# Dmel\CG7382 – Mitochondrial import inner membrane translocase subunit Tim21 in Drosophila melanogaster [Q9VMR0]

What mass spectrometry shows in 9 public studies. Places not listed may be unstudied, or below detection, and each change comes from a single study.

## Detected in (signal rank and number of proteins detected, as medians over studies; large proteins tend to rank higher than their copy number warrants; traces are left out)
flight muscle: rank 1000 of 2200 (1 study)
midgut: rank 920 of 1400 (1 study)
head: rank 2000 of 5300 (3 studies, 2000 to 2700)
larva: rank 2000 of 5100 (2 studies, 1600 to 2300)
prepupa: rank 2400 of 6900 (1 study)

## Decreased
P. entomophila infection (16 h) vs uninfected, in dissected guts of adult male Drosophila melanogaster: 1.7-fold (n=5)
P. entomophila infection (16 h) vs uninfected, in dissected guts of adult female Drosophila melanogaster: 1.8-fold (n=5)
salm knockdown vs wild type, in indirect flight muscles of adult Drosophila melanogaster: 1.7-fold (n=2)

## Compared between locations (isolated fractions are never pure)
jump muscle vs flight muscle, in Drosophila melanogaster: 7.8-fold lower (n=2)